Title: DnaJ protein, putative (PBANKA_1127800) in Plasmodium berghei

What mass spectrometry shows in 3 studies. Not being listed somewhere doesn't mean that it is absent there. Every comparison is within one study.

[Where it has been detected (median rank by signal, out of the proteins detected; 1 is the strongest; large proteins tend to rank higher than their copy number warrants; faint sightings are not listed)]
  schizonts [#190 of 1800 (1 study)]
  zygotes [#350 of 1200 (1 study)]

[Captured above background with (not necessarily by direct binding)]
  mCherry-PP1c pull-down vs wild-type control pull-down [anti-RFP pull-downs from Plasmodium berghei ANKA gametocytes]: 3.4x (n=5)
  mCherry-PP1c pull-down vs wild-type control pull-down [anti-RFP pull-downs from Plasmodium berghei ANKA schizonts]: 2.3x (n=5)